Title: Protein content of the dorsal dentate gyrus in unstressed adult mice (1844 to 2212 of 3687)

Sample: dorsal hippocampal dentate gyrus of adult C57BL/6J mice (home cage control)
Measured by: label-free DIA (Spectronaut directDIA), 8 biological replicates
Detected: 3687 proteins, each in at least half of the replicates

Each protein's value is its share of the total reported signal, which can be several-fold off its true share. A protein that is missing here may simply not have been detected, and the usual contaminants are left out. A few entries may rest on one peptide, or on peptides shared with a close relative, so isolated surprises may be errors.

rank,gene,accession,description,share (ppm)
1844,Fbl,P35550,rRNA 2'-O-methyltransferase fibrillarin,55
1845,Cbx3,P23198,Chromobox protein homolog 3,55
1846,Slc25a18,Q9DB41,Mitochondrial glutamate carrier 2,55
1847,Mgst3,Q9CPU4,"Glutathione S-transferase 3, mitochondrial",55
1848,Scn1a,A2APX8,Sodium channel protein type 1 subunit alpha,55
1849,Arf6,P62331,ADP-ribosylation factor 6,55
1850,Ndrg1,Q62433,Protein NDRG1,55
1851,Fkbp8,O35465,Peptidyl-prolyl cis-trans isomerase FKBP8,54
1852,Slc25a51,Q5HZI9,Mitochondrial nicotinamide adenine dinucleotide transporter SLC25A51,54
1853,Scrn3,Q3TMH2,Secernin-3,54
1854,Kiaa1549,Q68FD9,UPF0606 protein KIAA1549,54
1855,Dnaja4,Q9JMC3,DnaJ homolog subfamily A member 4,54
1856,Exoc4,O35382,Exocyst complex component 4,54
1857,Rps24,P62849,Small ribosomal subunit protein eS24,54
1858,Rnps1,Q99M28,RNA-binding protein with serine-rich domain 1,54
1859,Hsdl1,Q8BTX9,Inactive hydroxysteroid dehydrogenase-like protein 1,54
1860,Dynll1,P63168,"Dynein light chain 1, cytoplasmic",54
1861,Rbm39,Q8VH51,RNA-binding protein 39,54
1862,Dnajb11,Q99KV1,DnaJ homolog subfamily B member 11,54
1863,Tceal3,Q8R0A5,Transcription elongation factor A protein-like 3,54
1864,Ahsg,P29699,Alpha-2-HS-glycoprotein,54
1865,Opalin,Q7M750,Opalin,54
1866,Rpl21,O09167,Large ribosomal subunit protein eL21,54
1867,Cntn2,Q61330,Contactin-2,54
1868,Brox,Q8K2Q7,BRO1 domain-containing protein BROX,54
1869,Aspa,Q8R3P0,Aspartoacylase,54
1870,Arhgef9,Q3UTH8,Rho guanine nucleotide exchange factor 9,54
1871,Tmx1,Q8VBT0,Thioredoxin-related transmembrane protein 1,54
1872,Dock4,P59764,Dedicator of cytokinesis protein 4,54
1873,Elp3,Q9CZX0,Elongator complex protein 3,54
1874,Capza1,P47753,F-actin-capping protein subunit alpha-1,53
1875,Capn5,O08688,Calpain-5,53
1876,Eif3d,O70194,Eukaryotic translation initiation factor 3 subunit D,53
1877,Itsn1,Q9Z0R4,Intersectin-1,53
1878,Eml2,Q7TNG5,Echinoderm microtubule-associated protein-like 2,53
1879,Hnrnpll,Q921F4,Heterogeneous nuclear ribonucleoprotein L-like,53
1880,Trio,Q0KL02,Triple functional domain protein,53
1881,Slc25a46,Q9CQS4,Mitochondrial outer membrane protein SLC25A46,53
1882,Sf3a3,Q9D554,Splicing factor 3A subunit 3,53
1883,Rcc2,Q8BK67,Protein RCC2,53
1884,Ppp1r12a,Q9DBR7,Protein phosphatase 1 regulatory subunit 12A,53
1885,Exoc2,Q9D4H1,Exocyst complex component 2,53
1886,Psmd12,Q9D8W5,26S proteasome non-ATPase regulatory subunit 12,53
1887,Ndufab1,Q9CR21,"Acyl carrier protein, mitochondrial",53
1888,Akr1e2,Q9DCT1,"1,5-anhydro-D-fructose reductase",53
1889,Cat,P24270,Catalase,53
1890,Tpm2,P58774,Tropomyosin beta chain,53
1891,Ppp6c,Q9CQR6,Serine/threonine-protein phosphatase 6 catalytic subunit,53
1892,Eif2s3x,Q9Z0N1,"Eukaryotic translation initiation factor 2 subunit 3, X-linked",53
1893,Dctn3,Q9Z0Y1,Dynactin subunit 3,52
1894,Actn2,Q9JI91,Alpha-actinin-2,52
1895,Clvs1,Q9D4C9,Clavesin-1,52
1896,Vps50,Q8CI71,Syndetin,52
1897,Top1,Q04750,DNA topoisomerase 1,52
1898,Tmx2,Q9D710,Thioredoxin-related transmembrane protein 2,52
1899,Impact,O55091,Protein IMPACT,52
1900,Pip4k2c,Q91XU3,Phosphatidylinositol 5-phosphate 4-kinase type-2 gamma,52
1901,Tuba8,Q9JJZ2,Tubulin alpha-8 chain,52
1902,Rtn4ip1,Q924D0,"NAD(P)H oxidoreductase RTN4IP1, mitochondrial",52
1903,Shisa6,Q3UH99,Protein shisa-6,52
1904,Plcg1,Q62077,"1-phosphatidylinositol 4,5-bisphosphate phosphodiesterase gamma-1",52
1905,Pdap1,Q3UHX2,28 kDa heat- and acid-stable phosphoprotein,52
1906,Atg3,Q9CPX6,Ubiquitin-like-conjugating enzyme ATG3,52
1907,Usp7,Q6A4J8,Ubiquitin carboxyl-terminal hydrolase 7,52
1908,Nudt9,Q8BVU5,"ADP-ribose pyrophosphatase, mitochondrial",51
1909,Psme1,P97371,Proteasome activator complex subunit 1,51
1910,Ptcd3,Q14C51,Small ribosomal subunit protein mS39,51
1911,Slc25a1,Q8JZU2,"Tricarboxylate transport protein, mitochondrial",51
1912,Lman2,Q9DBH5,Vesicular integral-membrane protein VIP36,51
1913,Nme3,Q9WV85,Nucleoside diphosphate kinase 3,51
1914,Erc1,Q99MI1,ELKS/Rab6-interacting/CAST family member 1,51
1915,Ptgr2,Q8VDQ1,Prostaglandin reductase 2,51
1916,Abracl,Q4KML4,Costars family protein ABRACL,51
1917,Ide,Q9JHR7,Insulin-degrading enzyme,51
1918,Eif5,P59325,Eukaryotic translation initiation factor 5,51
1919,Nedd4,P46935,E3 ubiquitin-protein ligase NEDD4,51
1920,Phpt1,Q9DAK9,14 kDa phosphohistidine phosphatase,51
1921,Tpd52l2,Q9CYZ2,Tumor protein D54,51
1922,Ppp6r2,Q8R3Q2,Serine/threonine-protein phosphatase 6 regulatory subunit 2,51
1923,Dpp3,Q99KK7,Dipeptidyl peptidase 3,51
1924,Adam10,O35598,Disintegrin and metalloproteinase domain-containing protein 10,51
1925,Cryz,P47199,Quinone oxidoreductase,51
1926,Rab9a,Q9R0M6,Ras-related protein Rab-9A,51
1927,Slk,O54988,STE20-like serine/threonine-protein kinase,51
1928,Cpne1,Q8C166,Copine-1,50
1929,Vamp7,P70280,Vesicle-associated membrane protein 7,50
1930,Nlgn2,Q69ZK9,Neuroligin-2,50
1931,Slc44a2,Q8BY89,Choline transporter-like protein 2,50
1932,Rptor,Q8K4Q0,Regulatory-associated protein of mTOR,50
1933,Atcay,Q8BHE3,Caytaxin,50
1934,Eri3,Q8C460,ERI1 exoribonuclease 3,50
1935,Ssr4,Q62186,Translocon-associated protein subunit delta,50
1936,Vps18,Q8R307,Vacuolar protein sorting-associated protein 18 homolog,50
1937,Irgq,Q8VIM9,Immunity-related GTPase family Q protein,50
1938,Txndc12,Q9CQU0,Thioredoxin domain-containing protein 12,50
1939,Apoa1,Q00623,Apolipoprotein A-I,50
1940,Trap1,Q9CQN1,"Heat shock protein 75 kDa, mitochondrial",50
1941,Ube2v2,Q9D2M8,Ubiquitin-conjugating enzyme E2 variant 2,49
1942,Ocrl,Q6NVF0,Inositol polyphosphate 5-phosphatase OCRL,49
1943,Sh3glb1,Q9JK48,Endophilin-B1,49
1944,Vps13c,Q8BX70,Intermembrane lipid transfer protein VPS13C,49
1945,Begain,Q68EF6,Brain-enriched guanylate kinase-associated protein,49
1946,Scn1b,P97952,Sodium channel regulatory subunit beta-1,49
1947,Ethe1,Q9DCM0,"Persulfide dioxygenase ETHE1, mitochondrial",49
1948,Nipsnap3b,Q9CQE1,Protein NipSnap homolog 3B,49
1949,Fxyd6,Q9D164,FXYD domain-containing ion transport regulator 6,49
1950,Csnk1d,Q9DC28,Casein kinase I isoform delta,49
1951,Pmm1,O35621,Phosphomannomutase 1,49
1952,Txndc5,Q91W90,Thioredoxin domain-containing protein 5,49
1953,Dek,Q7TNV0,Protein DEK,49
1954,Kctd4,Q9D7X1,BTB/POZ domain-containing protein KCTD4,49
1955,Olfm1,O88998,Noelin,49
1956,Clasp1,Q80TV8,CLIP-associating protein 1,48
1957,Cd99l2,Q8BIF0,CD99 antigen-like protein 2,48
1958,Pef1,Q8BFY6,Peflin,48
1959,Vps33a,Q9D2N9,Vacuolar protein sorting-associated protein 33A,48
1960,Nans,Q99J77,N-acetylneuraminate-9-phosphate synthase,48
1961,Emc2,Q9CRD2,ER membrane protein complex subunit 2,48
1962,Ggps1,Q9WTN0,Geranylgeranyl pyrophosphate synthase,48
1963,Llgl1,Q80Y17,Lethal(2) giant larvae protein homolog 1,48
1964,Nsmf,Q99NF2,NMDA receptor synaptonuclear signaling and neuronal migration factor,48
1965,Rftn2,Q8CHX7,Raftlin-2,48
1966,Crbn,Q8C7D2,Protein cereblon,48
1967,Cmbl,Q8R1G2,Carboxymethylenebutenolidase homolog,48
1968,Nectin1,Q9JKF6,Nectin-1,48
1969,Api5,O35841,Apoptosis inhibitor 5,48
1970,Cyb5a,P56395,Cytochrome b5,48
1971,Atp6v1g2,Q9WTT4,V-type proton ATPase subunit G 2,48
1972,Prkaa1,Q5EG47,5'-AMP-activated protein kinase catalytic subunit alpha-1,48
1973,Pycr2,Q922Q4,Pyrroline-5-carboxylate reductase 2,48
1974,Raly,Q64012,RNA-binding protein Raly,48
1975,Bcas3,Q8CCN5,BCAS3 microtubule associated cell migration factor,47
1976,Sar1a,P36536,Small COPII coat GTPase SAR1A,47
1977,Slc17a6,Q8BLE7,Vesicular glutamate transporter 2,47
1978,Sec13,Q9D1M0,Protein SEC13 homolog,47
1979,Fam136a,Q9CR98,Protein FAM136A,47
1980,Rbbp9,O88851,Serine hydrolase RBBP9,47
1981,Plxna1,P70206,Plexin-A1,47
1982,Ablim1,Q8K4G5,Actin-binding LIM protein 1,47
1983,Aimp1,P31230,Aminoacyl tRNA synthase complex-interacting multifunctional protein 1,47
1984,Map1lc3b,Q9CQV6,Microtubule-associated protein 1 light chain 3 beta,47
1985,Thnsl1,Q8BH55,Threonine synthase-like 1,47
1986,Cul2,Q9D4H8,Cullin-2,47
1987,Hnrnpdl,Q9Z130,Heterogeneous nuclear ribonucleoprotein D-like,47
1988,Adprs,Q8CG72,ADP-ribosylhydrolase ARH3,47
1989,Slc12a2,P55012,Solute carrier family 12 member 2,47
1990,Vps33b,P59016,Vacuolar protein sorting-associated protein 33B,47
1991,Rab3gap1,Q80UJ7,Rab3 GTPase-activating protein catalytic subunit,47
1992,Grm7,Q68ED2,Metabotropic glutamate receptor 7,47
1993,Aacs,Q9D2R0,Acetoacetyl-CoA synthetase,47
1994,Cdh13,Q9WTR5,Cadherin-13,46
1995,Brsk1,Q5RJI5,Serine/threonine-protein kinase BRSK1,46
1996,Nras,P08556,GTPase NRas,46
1997,Tpd52,Q62393,Tumor protein D52,46
1998,Prmt5,Q8CIG8,Protein arginine N-methyltransferase 5,46
1999,Chp1,P61022,Calcineurin B homologous protein 1,46
2000,Psma8,Q9CWH6,Proteasome subunit alpha type-8,46
2001,Ctnnd1,P30999,Catenin delta-1,46
2002,Hnrnpul1,Q8VDM6,Heterogeneous nuclear ribonucleoprotein U-like protein 1,46
2003,Pfdn6,Q03958,Prefoldin subunit 6,46
2004,Cyld,Q80TQ2,Ubiquitin carboxyl-terminal hydrolase CYLD,46
2005,Atpaf1,Q811I0,ATP synthase mitochondrial F1 complex assembly factor 1,46
2006,G6pdx,Q00612,Glucose-6-phosphate 1-dehydrogenase X,46
2007,Adcy1,O88444,Adenylate cyclase type 1,46
2008,Myo6,Q64331,Unconventional myosin-VI,46
2009,Nf1,Q04690,Neurofibromin,46
2010,Dgke,Q9R1C6,Diacylglycerol kinase epsilon,46
2011,Ghitm,Q91VC9,Growth hormone-inducible transmembrane protein,46
2012,Eif6,O55135,Eukaryotic translation initiation factor 6,46
2013,Atat1,Q8K341,Alpha-tubulin N-acetyltransferase 1,45
2014,Tusc2,Q9WVF8,Tumor suppressor candidate 2,45
2015,Dhrs4,Q99LB2,Dehydrogenase/reductase SDR family member 4,45
2016,Gng10,Q9CXP8,Guanine nucleotide-binding protein G(I)/G(S)/G(O) subunit gamma-10,45
2017,Dlgap2,Q8BJ42,Disks large-associated protein 2,45
2018,Celf4,Q7TSY6,CUGBP Elav-like family member 4,45
2019,Csnk1a1,Q8BK63,Casein kinase I isoform alpha,45
2020,Ube3a,O08759,Ubiquitin-protein ligase E3A,45
2021,Snx5,Q9D8U8,Sorting nexin-5,45
2022,Lgals1,P16045,Galectin-1,45
2023,Sema7a,Q9QUR8,Semaphorin-7A,45
2024,Rap1gap,A2ALS5,Rap1 GTPase-activating protein 1,45
2025,Tfrc,Q62351,Transferrin receptor protein 1,45
2026,Them6,Q80ZW2,Protein THEM6,45
2027,Luc7l2,Q7TNC4,Putative RNA-binding protein Luc7-like 2,45
2028,Armc8,Q9DBR3,Armadillo repeat-containing protein 8,45
2029,Fry,E9Q8I9,Protein furry homolog,45
2030,Adgrl3,Q80TS3,Adhesion G protein-coupled receptor L3,45
2031,Zfr,O88532,Zinc finger RNA-binding protein,45
2032,Dhodh,O35435,"Dihydroorotate dehydrogenase (quinone), mitochondrial",45
2033,Katnal1,Q8K0T4,Katanin p60 ATPase-containing subunit A-like 1,45
2034,Tmem43,Q9DBS1,Transmembrane protein 43,45
2035,Tsg101,Q61187,Tumor susceptibility gene 101 protein,45
2036,Gabrb2,P63137,Gamma-aminobutyric acid receptor subunit beta-2,44
2037,Col4a2,P08122,Collagen alpha-2(IV) chain,44
2038,Glg1,Q61543,Golgi apparatus protein 1,44
2039,Flna,Q8BTM8,Filamin-A,44
2040,Frrs1l,B1AXV0,DOMON domain-containing protein FRRS1L,44
2041,Snrpa,Q62189,U1 small nuclear ribonucleoprotein A,44
2042,Dagla,Q6WQJ1,Diacylglycerol lipase-alpha,44
2043,Hook3,Q8BUK6,Protein Hook homolog 3,44
2044,Pak3,Q61036,Serine/threonine-protein kinase PAK 3,44
2045,Ptgr3,Q8BGC4,Prostaglandin reductase-3,44
2046,Agpat3,Q9D517,1-acyl-sn-glycerol-3-phosphate acyltransferase gamma,44
2047,Pptc7,Q6NVE9,Protein phosphatase PTC7 homolog,44
2048,Asns,Q61024,Asparagine synthetase [glutamine-hydrolyzing],44
2049,Abce1,P61222,ATP-binding cassette sub-family E member 1,44
2050,Anp32b,Q9EST5,Acidic leucine-rich nuclear phosphoprotein 32 family member B,44
2051,Gga1,Q8R0H9,ADP-ribosylation factor-binding protein GGA1,44
2052,Slc30a1,Q60738,Proton-coupled zinc antiporter SLC30A1,44
2053,Mrps34,Q9JIK9,Small ribosomal subunit protein mS34,44
2054,Camsap3,Q80VC9,Calmodulin-regulated spectrin-associated protein 3,44
2055,Uba5,Q8VE47,Ubiquitin-like modifier-activating enzyme 5,44
2056,Mblac2,Q8BL86,Acyl-coenzyme A thioesterase MBLAC2,44
2057,Arfgef1,G3X9K3,Brefeldin A-inhibited guanine nucleotide-exchange protein 1,44
2058,Agfg2,Q80WC7,Arf-GAP domain and FG repeat-containing protein 2,44
2059,Arfgef2,A2A5R2,Brefeldin A-inhibited guanine nucleotide-exchange protein 2,44
2060,Epg5,Q80TA9,Ectopic P granules protein 5 homolog,43
2061,Clns1a,Q61189,Methylosome subunit pICln,43
2062,Pithd1,Q8BWR2,PITH domain-containing protein 1,43
2063,Plcl1,Q3USB7,Inactive phospholipase C-like protein 1,43
2064,Gripap1,Q8VD04,GRIP1-associated protein 1,43
2065,Inf2,Q0GNC1,Inverted formin-2,43
2066,Srpk2,O54781,SRSF protein kinase 2,43
2067,Eea1,Q8BL66,Early endosome antigen 1,43
2068,Wdfy3,Q6VNB8,WD repeat and FYVE domain-containing protein 3,43
2069,Rac3,P60764,Ras-related C3 botulinum toxin substrate 3,43
2070,Tmsb4x,P20065,Thymosin beta-4,43
2071,Faim2,Q8K097,Protein lifeguard 2,43
2072,Dgkq,Q6P5E8,Diacylglycerol kinase theta,43
2073,Pgm3,Q9CYR6,Phosphoacetylglucosamine mutase,43
2074,Hip1r,Q9JKY5,Huntingtin-interacting protein 1-related protein,43
2075,Tmod1,P49813,Tropomodulin-1,43
2076,Wdr45,Q91VM3,WD repeat domain phosphoinositide-interacting protein 4,43
2077,Pcyox1l,Q8C7K6,Prenylcysteine oxidase 1-like,43
2078,Exoc5,Q3TPX4,Exocyst complex component 5,42
2079,Lsm4,Q9QXA5,U6 snRNA-associated Sm-like protein LSm4,42
2080,Gmppa,Q922H4,Mannose-1-phosphate guanylyltransferase regulatory subunit alpha,42
2081,Naa15,Q80UM3,"N-alpha-acetyltransferase 15, NatA auxiliary subunit",42
2082,Snap29,Q9ERB0,Synaptosomal-associated protein 29,42
2083,Dmac2l,Q9CRA7,"ATP synthase subunit s, mitochondrial",42
2084,Kyat3,Q71RI9,Kynurenine--oxoglutarate transaminase 3,42
2085,Rhog,P84096,Rho-related GTP-binding protein RhoG,42
2086,Hcn1,O88704,Potassium/sodium hyperpolarization-activated cyclic nucleotide-gated channel 1,42
2087,Ftl1,P29391,Ferritin light chain 1,42
2088,Hnrnpa0,Q9CX86,Heterogeneous nuclear ribonucleoprotein A0,42
2089,Letmd1,Q924L1,LETM1 domain-containing protein 1,42
2090,Plbd2,Q3TCN2,Putative phospholipase B-like 2,42
2091,Acan,Q61282,Aggrecan core protein,42
2092,Ufm1,P61961,Ubiquitin-fold modifier 1,42
2093,Sart3,Q9JLI8,"Spliceosome associated factor 3, U4/U6 recycling protein",42
2094,Kcnj6,P48542,G protein-activated inward rectifier potassium channel 2,42
2095,Denr,Q9CQJ6,Density-regulated protein,42
2096,Pfdn1,Q9CWM4,Prefoldin subunit 1,42
2097,Actr1a,P61164,Alpha-centractin,41
2098,Fkbp1b,Q9Z2I2,Peptidyl-prolyl cis-trans isomerase FKBP1B,41
2099,Ttll12,Q3UDE2,Tubulin--tyrosine ligase-like protein 12,41
2100,Map2k2,Q63932,Dual specificity mitogen-activated protein kinase kinase 2,41
2101,Cpsf6,Q6NVF9,Cleavage and polyadenylation specificity factor subunit 6,41
2102,Prnp,P04925,Major prion protein,41
2103,Eif3k,Q9DBZ5,Eukaryotic translation initiation factor 3 subunit K,41
2104,Srgap2,Q91Z67,SLIT-ROBO Rho GTPase-activating protein 2,41
2105,Fam163b,Q8BUM6,Protein FAM163B,41
2106,Coq3,Q8BMS4,"Ubiquinone biosynthesis O-methyltransferase, mitochondrial",41
2107,Jpt1,P97825,Jupiter microtubule associated homolog 1,41
2108,Micu1,Q8VCX5,"Calcium uptake protein 1, mitochondrial",41
2109,Uggt1,Q6P5E4,UDP-glucose:glycoprotein glucosyltransferase 1,41
2110,Acss2,Q9QXG4,"Acetyl-coenzyme A synthetase, cytoplasmic",41
2111,Srsf10,Q9R0U0,Serine/arginine-rich splicing factor 10,40
2112,Gfm1,Q8K0D5,"Elongation factor G, mitochondrial",40
2113,Fuom,Q8R2K1,Fucose mutarotase,40
2114,Fam120c,Q8C3F2,Constitutive coactivator of PPAR-gamma-like protein 2,40
2115,Reep5,Q60870,Receptor expression-enhancing protein 5,40
2116,Stoml2,Q99JB2,"Stomatin-like protein 2, mitochondrial",40
2117,Itgav,P43406,Integrin alpha-V,40
2118,Synj2bp,Q9D6K5,Synaptojanin-2-binding protein,40
2119,Larp1,Q6ZQ58,La-related protein 1,40
2120,Ildr2,B5TVM2,Immunoglobulin-like domain-containing receptor 2,40
2121,Uchl5,Q9WUP7,Ubiquitin carboxyl-terminal hydrolase isozyme L5,40
2122,Pick1,Q62083,PRKCA-binding protein,40
2123,Rasgrf1,P27671,Ras-specific guanine nucleotide-releasing factor 1,40
2124,Bzw1,Q9CQC6,eIF5-mimic protein 2,40
2125,Ctnna1,P26231,Catenin alpha-1,40
2126,Ppp1r1b,Q60829,Protein phosphatase 1 regulatory subunit 1B,40
2127,Atg7,Q9D906,Ubiquitin-like modifier-activating enzyme ATG7,40
2128,Homer2,Q9QWW1,Homer protein homolog 2,39
2129,Anp32e,P97822,Acidic leucine-rich nuclear phosphoprotein 32 family member E,39
2130,Dtna,Q9D2N4,Dystrobrevin alpha,39
2131,Abcb7,Q61102,"Iron-sulfur clusters transporter ABCB7, mitochondrial",39
2132,Gstz1,Q9WVL0,Maleylacetoacetate isomerase,39
2133,Rmdn3,Q3UJU9,Regulator of microtubule dynamics protein 3,39
2134,Ncstn,P57716,Nicastrin,39
2135,Tusc3,Q8BTV1,Dolichyl-diphosphooligosaccharide--protein glycosyltransferase subunit TUSC3,39
2136,Slc2a13,Q3UHK1,Proton myo-inositol cotransporter,39
2137,Cryzl1,Q921W4,Quinone oxidoreductase-like protein 1,39
2138,Ddah2,Q99LD8,Putative hydrolase DDAH2,39
2139,Cryab,P23927,Alpha-crystallin B chain,39
2140,Slc27a1,Q60714,Long-chain fatty acid transport protein 1,39
2141,Pik3r4,Q8VD65,Phosphoinositide 3-kinase regulatory subunit 4,39
2142,Ubr4,A2AN08,E3 ubiquitin-protein ligase UBR4,39
2143,Babam2,Q8K3W0,BRISC and BRCA1-A complex member 2,39
2144,Chmp5,Q9D7S9,Charged multivesicular body protein 5,39
2145,Cnih2,O35089,Protein cornichon homolog 2,39
2146,Mtfr1l,Q9CWE0,Mitochondrial fission regulator 1-like,39
2147,Sgsm1,Q8BPQ7,Small G protein signaling modulator 1,39
2148,Dip2a,Q8BWT5,Disco-interacting protein 2 homolog A,38
2149,Ppm1f,Q8CGA0,Protein phosphatase 1F,38
2150,Khdrbs3,Q9R226,"KH domain-containing, RNA-binding, signal transduction-associated protein 3",38
2151,Ric8a,Q3TIR3,Chaperone Ric-8A,38
2152,Ranbp3,Q9CT10,Ran-binding protein 3,38
2153,Abhd14b,Q8VCR7,Putative protein-lysine deacylase ABHD14B,38
2154,Caprin1,Q60865,Caprin-1,38
2155,Asah1,Q9WV54,Acid ceramidase,38
2156,Cul1,Q9WTX6,Cullin-1,38
2157,Tecr,Q9CY27,Very-long-chain enoyl-CoA reductase,38
2158,Snrnp200,Q6P4T2,U5 small nuclear ribonucleoprotein 200 kDa helicase,38
2159,Cnnm1,Q0GA42,Metal transporter CNNM1,38
2160,Serbp1,Q9CY58,SERPINE1 mRNA-binding protein 1,38
2161,Atp6v1g1,Q9CR51,V-type proton ATPase subunit G 1,38
2162,Mtnd5,P03921,NADH-ubiquinone oxidoreductase chain 5,38
2163,Coq9,Q8K1Z0,"Ubiquinone biosynthesis protein COQ9, mitochondrial",38
2164,Tsfm,Q9CZR8,"Elongation factor Ts, mitochondrial",37
2165,Acbd6,Q9D061,Acyl-CoA-binding domain-containing protein 6,37
2166,Apbb1,Q9QXJ1,Amyloid beta precursor protein binding family B member 1,37
2167,Mcee,Q9D1I5,"Methylmalonyl-CoA epimerase, mitochondrial",37
2168,Rae1,Q8C570,mRNA export factor,37
2169,Gfer,P56213,FAD-linked sulfhydryl oxidase ALR,37
2170,Prps2,Q9CS42,Ribose-phosphate pyrophosphokinase 2,37
2171,Lrpap1,P55302,Alpha-2-macroglobulin receptor-associated protein,37
2172,Q8VE95,Q8VE95,UPF0598 protein C8orf82 homolog,37
2173,Erp44,Q9D1Q6,Endoplasmic reticulum resident protein 44,37
2174,Rabggtb,P53612,Geranylgeranyl transferase type-2 subunit beta,37
2175,Kgd4,Q9CQX8,Alpha-ketoglutarate dehydrogenase component 4,37
2176,Gtf2i,Q9ESZ8,General transcription factor II-I,37
2177,Ubl4a,P21126,Ubiquitin-like protein 4A,37
2178,Copg1,Q9QZE5,Coatomer subunit gamma-1,37
2179,Sort1,Q6PHU5,Sortilin,37
2180,Emc1,Q8C7X2,ER membrane protein complex subunit 1,37
2181,Timm22,Q9CQ85,Mitochondrial import inner membrane translocase subunit Tim22,37
2182,Pgam5,Q8BX10,"Serine/threonine-protein phosphatase PGAM5, mitochondrial",37
2183,Safb,D3YXK2,Scaffold attachment factor B1,37
2184,Klhl22,Q99JN2,Kelch-like protein 22,37
2185,Slc1a1,P51906,Excitatory amino acid transporter 3,37
2186,Slc16a1,P53986,Monocarboxylate transporter 1,36
2187,Rbp1,Q00915,Retinol-binding protein 1,36
2188,Vcam1,P29533,Vascular cell adhesion protein 1,36
2189,Gtpbp1,O08582,GTP-binding protein 1,36
2190,Cyth1,Q9QX11,Cytohesin-1,36
2191,Rmdn1,Q9DCV4,Regulator of microtubule dynamics protein 1,36
2192,Pfdn5,Q9WU28,Prefoldin subunit 5,36
2193,Trhde,Q8K093,Thyrotropin-releasing hormone-degrading ectoenzyme,36
2194,Rbm3,O89086,RNA-binding protein 3,36
2195,Cops6,O88545,COP9 signalosome complex subunit 6,36
2196,Rras2,P62071,Ras-related protein R-Ras2,36
2197,Skt,A2AQ25,Sickle tail protein,36
2198,Jph1,Q9ET80,Junctophilin-1,36
2199,Asl,Q91YI0,Argininosuccinate lyase,36
2200,Gmpr2,Q99L27,GMP reductase 2,36
2201,Tmpo,Q61029,"Lamina-associated polypeptide 2, isoforms beta/delta/epsilon/gamma",36
2202,Rabgap1,A2AWA9,Rab GTPase-activating protein 1,36
2203,Nat14,Q8BVG8,Probable N-acetyltransferase 14,36
2204,Man2c1,Q91W89,Alpha-mannosidase 2C1,36
2205,Ubfd1,Q78JW9,Ubiquitin domain-containing protein UBFD1,36
2206,Tnpo2,Q99LG2,Transportin-2,36
2207,Timm10b,Q9WV96,Mitochondrial import inner membrane translocase subunit Tim10 B,36
2208,Stim1,P70302,Stromal interaction molecule 1,36
2209,Glyr1,Q922P9,Cytokine-like nuclear factor N-PAC,36
2210,Plaa,P27612,Phospholipase A-2-activating protein,36
2211,Qars1,Q8BML9,Glutamine--tRNA ligase,36
2212,Exoc3,Q6KAR6,Exocyst complex component 3,36